ACOT2 protein (ACOT2) in Bos taurus

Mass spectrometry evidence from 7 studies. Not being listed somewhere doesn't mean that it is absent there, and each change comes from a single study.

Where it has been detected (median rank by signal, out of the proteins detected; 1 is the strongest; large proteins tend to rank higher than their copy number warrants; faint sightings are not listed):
• kidney — no. 840 of 5200 (1 study)
• rumen epithelium — no. 750 of 3000 (1 study)
• sperm — no. 980 of 2500 (1 study)
• submandibular gland — no. 1500 of 3100 (1 study)
• granulosa cells — no. 2500 of 4100 (1 study)
• myoblasts — no. 2800 of 4800 (1 study)

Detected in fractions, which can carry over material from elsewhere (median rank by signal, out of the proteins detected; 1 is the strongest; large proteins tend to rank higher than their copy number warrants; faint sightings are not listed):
• heart, mitochondria — no. 320 of 3500 (1 study)